**SM 16:0;O2/22:1**

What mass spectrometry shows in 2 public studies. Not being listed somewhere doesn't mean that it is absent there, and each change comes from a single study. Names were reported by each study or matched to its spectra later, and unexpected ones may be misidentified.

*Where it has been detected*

• liver (Mus musculus) | 1 study
• blood plasma (Rattus norvegicus) | 1 study

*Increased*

• high-fat diet vs low-fat control diet, before meal — blood plasma of rats fed a high-fat diet vs blood plasma of rats fed a low-fat control diet — 1.8-fold (n=10)

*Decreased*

• Fads2 knockout vs wild type — liver of 8-10 week old male C57BL/6J mice — 1.9-fold (n=3)